# Rattus norvegicus CCR4-NOT transcription complex, subunit 4 (Cnot4)

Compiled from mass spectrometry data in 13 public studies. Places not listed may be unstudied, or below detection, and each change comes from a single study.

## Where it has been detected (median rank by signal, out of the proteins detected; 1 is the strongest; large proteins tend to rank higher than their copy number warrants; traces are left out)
  PC12 cells [no. 2000 of 3900 (1 study)]
  oligodendrocyte precursor cells [no. 2300 of 3400 (1 study)]
  bone marrow mesenchymal stromal cells [no. 3400 of 7300 (1 study)]
  cultured neuronal cells [no. 3400 of 6300 (1 study)]
  neurointermediate lobe of pituitary [no. 4200 of 7800 (1 study)]
  testis [no. 3600 of 5600 (1 study)]
  hippocampus [no. 4500 of 8500 (2 studies, 3800 to 5200)]
  heart [no. 4100 of 6500 (2 studies, 3700 to 4400)]
  frontal cortex [no. 4200 of 6700 (1 study)]
  heart primordium [no. 4800 of 7200 (1 study)]
  INS-1E cells [no. 6000 of 10000 (1 study)]